## Small molecules identified in raw broccoli (Brassica oleracea)

Raw garden broccoli was extracted with ethanol and analysed by reversed-phase LC-MS/MS in positive ion mode. Compounds were named by matching fragment spectra to libraries. Broccoli and other brassicas store sulfur-containing glucosinolates, which are broken down to isothiocyanates such as sulforaphane when the tissue is damaged.

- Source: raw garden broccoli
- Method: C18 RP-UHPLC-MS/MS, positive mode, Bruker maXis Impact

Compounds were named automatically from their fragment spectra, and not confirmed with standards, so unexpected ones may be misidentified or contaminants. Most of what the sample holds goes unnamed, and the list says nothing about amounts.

- Dicoumaroylspermidine
- Glucoraphanin
- Indolylmethyl glucosinolate
- N6-Succinyladenosine
- Phenylalanine
- Tryptophan

Two glucosinolates were matched: glucoraphanin, the precursor of sulforaphane, and the indolic glucosinolate glucobrassicin. A coumaroyl-spermidine conjugate is also listed.